# Fibrinopeptide B (1-12)

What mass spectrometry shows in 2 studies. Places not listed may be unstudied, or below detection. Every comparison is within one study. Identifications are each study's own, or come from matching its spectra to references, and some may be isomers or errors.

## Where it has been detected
- blood serum (Homo sapiens) — 1 study
- blood serum (Homo sapiens with Plasmodium falciparum) — 1 study
- blood plasma (Homo sapiens) — 1 study